ddx27 (RNA helicase), Danio rerio

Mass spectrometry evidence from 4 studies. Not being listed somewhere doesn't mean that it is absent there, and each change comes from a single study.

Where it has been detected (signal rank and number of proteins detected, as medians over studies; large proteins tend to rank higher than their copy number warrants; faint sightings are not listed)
• PAC2 cells; rank 1600 of 6400 (1 study)
• liver; rank 1900 of 5200 (1 study)
• larva; rank 3100 of 6000 (1 study)
• larval trunk; rank 4100 of 6800 (1 study)

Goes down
• day 28 (late stationary phase) vs day 4 (early exponential phase) — zebrafish PAC2 embryonic cell line cultured cells — 2.3x (n=3)
• day 18 (early stationary phase) vs day 7 (mid-exponential phase) — zebrafish PAC2 embryonic cell line cultured cells — 2.2x (n=3)

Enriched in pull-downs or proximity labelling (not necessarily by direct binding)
• AHA-labeled (4 mM, 48 h) vs unlabeled control — BONCAT (DBCO-agarose click) pull-downs from whole zebrafish larvae — 4.4x (n=3)